Title: antr (Antares, isoform A) in Drosophila melanogaster [A0A0B4K7N3]

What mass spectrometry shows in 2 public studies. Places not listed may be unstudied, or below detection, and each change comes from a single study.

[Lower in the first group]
• P. entomophila infection (6 h) vs uninfected — dissected guts of adult male Drosophila melanogaster — quantified only in male uninfected (n=5)
• P. entomophila infection (16 h) vs uninfected — dissected guts of adult male Drosophila melanogaster — quantified only in male uninfected (n=5)

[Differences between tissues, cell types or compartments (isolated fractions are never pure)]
• jump muscle vs flight muscle — Drosophila melanogaster — 1.7-fold higher (n=2)